Title: pic (Serine protease pic autotransporter), Escherichia coli [Q8CWC7]

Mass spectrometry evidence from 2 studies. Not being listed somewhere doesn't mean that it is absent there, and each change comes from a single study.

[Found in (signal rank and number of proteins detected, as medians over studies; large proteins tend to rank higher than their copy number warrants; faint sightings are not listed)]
  cultured cells  #1700 of 2500 (1 study)
  biofilm (Proteus mirabilis with Escherichia coli)  #2900 of 5300 (1 study)
  biofilm (Proteus mirabilis with Escherichia coli with Enterococcus faecalis)  #3900 of 5700 (1 study)